Title: argD Acetylornithine/succinyldiaminopimelate aminotransferase, Escherichia coli

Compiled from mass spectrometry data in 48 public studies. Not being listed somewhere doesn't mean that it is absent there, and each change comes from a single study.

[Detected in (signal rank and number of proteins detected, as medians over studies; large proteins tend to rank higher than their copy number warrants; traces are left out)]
- cultured cells — rank 370 of 1800 (38 studies, middle half 230 to 920)
- cultured cells (Escherichia coli with Piromyces finnis) — rank 420 of 1600 (1 study)
- biofilm — rank 1000 of 2400 (1 study)
- cultured cells (Escherichia coli with Escherichia virus T7) — rank 1200 of 2700 (1 study)
- biofilm (Proteus mirabilis with Escherichia coli) — rank 3100 of 5300 (1 study)
- biofilm (Proteus mirabilis with Escherichia coli with Enterococcus faecalis) — rank 3500 of 5700 (1 study)

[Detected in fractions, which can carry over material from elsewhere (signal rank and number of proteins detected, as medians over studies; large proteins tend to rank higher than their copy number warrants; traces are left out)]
- cultured cells, soluble fraction — rank 220 of 2100 (1 study)
- culture medium (Escherichia phage lambda with Escherichia coli) — rank 210 of 1500 (1 study)
- cultured cells, soluble high molecular weight fraction — rank 520 of 1800 (1 study)
- cultured cells, insoluble fraction — rank 580 of 2100 (1 study)

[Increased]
- Escherichia coli clinical strain B36 cells; human serum vs RPMI medium, 2 h: 3.3-fold (n=6)
- Escherichia coli K-12 DH5α cells grown in M9LB medium; early stationary phase vs exponential phase: 6.7-fold (n=3)
- OOPS interphase (protein-RNA adducts) from UV-cross-linked Escherichia coli K-12 DH5α cells grown in M9LB medium; exponential phase vs lag phase: 1.3-fold (n=3)
- OOPS interphase (protein-RNA adducts) from UV-cross-linked Escherichia coli K-12 DH5α cells grown in M9LB medium; early stationary phase vs exponential phase: 1.8-fold (n=3)
- Escherichia coli K-12 MG1655 cells grown in Gutnick minimal medium and nitrogen-starved for 24 h; hfq deletion vs wild type: 1.9-fold (n=3)
- Escherichia coli K-12 MG1655 cultures; 5x rnpA49 amplification vs rnpA49 parent, both at 40 C: 1.4-fold (n=2)
- Escherichia coli K-12 MG1655 cultures in minimal medium; 0.95 mM glyphosate from start (chronic) vs vehicle control: 1.7-fold (n=3)
- Escherichia coli BW25113 cells grown in M9 minimal medium; argR deletion vs wild type, both in glucose: 2.4-fold (n=3)
- Escherichia coli BW25113 cells grown in M9 minimal medium; argR deletion vs wild type, both in glucose plus L-arginine: 21-fold (n=3)
- Escherichia coli BW25113 cells grown in M9 minimal medium; argR deletion vs wild type, both in glucose plus casamino acids: 37-fold (n=3)
- engineered E. coli strain MX203 cultures; 0.5 mM IPTG vs no IPTG, phaB plasmid: 1.5-fold (n=3)

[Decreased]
- Escherichia coli K-12 DH5α cells grown in M9LB medium; exponential phase vs lag phase: 1.6-fold (n=3)
- Escherichia coli K-12 MG1655 cells grown in Gutnick minimal medium and nitrogen-starved for 24 h; sdsR deletion vs wild type: 1.5-fold (n=3)
- Escherichia coli ATCC 25922 grown to early stationary phase in Mueller-Hinton broth; nitroxoline-resistant mutant M7 vs wild type: 1.8-fold (n=4)
- Escherichia coli ATCC 25922 grown to early stationary phase in Mueller-Hinton broth; nitroxoline-resistant mutant M10 vs wild type: 2.5-fold (n=4)
- Escherichia coli K-12 MG1655 cultures; lon E240K suppressor vs rnpA49 parent, both at 30 C: 1.6-fold (n=2)
- Escherichia coli K-12 MG1655 cultures; lon E240K suppressor vs rnpA49 parent, both at 40 C: 1.5-fold (n=2)
- Escherichia coli BW25113 cells grown in M9 minimal medium; glucose plus L-arginine vs glucose only, wild type: 8-fold (n=3)
- Escherichia coli BW25113 cells grown in M9 minimal medium; glucose plus casamino acids vs glucose only, wild type: 20-fold (n=3)
- Escherichia coli cells grown in M9 minimal medium; strain LY177 vs strain BW25113, both in glucose: 1.5-fold (n=3)
- Escherichia coli cells grown in M9 minimal medium; glucose plus L-arginine vs glucose only, strain LY177: 6.1-fold (n=3)
- Escherichia coli cells grown in M9 minimal medium; glucose plus casamino acids vs glucose only, strain LY177: 11-fold (n=3)

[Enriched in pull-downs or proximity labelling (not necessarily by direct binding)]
- probe-labelled proteins enriched from live Escherichia coli K12 ΔpdxJ cells; PL5 probe enrichment vs DMSO: 3.9-fold (n=3)
- probe-labelled proteins enriched from live Escherichia coli K12 ΔpdxJ cells; PL6 probe enrichment vs DMSO: 2.1-fold (n=3)
- probe-labelled proteins enriched from live Escherichia coli K12 ΔpdxJ cells; PL10 probe enrichment vs DMSO: 5.9-fold (n=3)